# Eukaryotic translation initiation factor 5-like protein (CTHT_0024540) in Chaetomium thermophilum

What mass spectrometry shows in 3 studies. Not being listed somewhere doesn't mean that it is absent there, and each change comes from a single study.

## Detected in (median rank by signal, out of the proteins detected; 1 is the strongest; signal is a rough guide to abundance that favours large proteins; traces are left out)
cultured cells	no. 270 of 5000 (1 study)
mycelium	no. 1500 of 3700 (1 study)

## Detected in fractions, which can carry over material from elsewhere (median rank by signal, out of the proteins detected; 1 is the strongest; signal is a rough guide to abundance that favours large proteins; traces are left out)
cultured cells, high-molecular-weight SEC fractions	no. 380 of 3000 (1 study)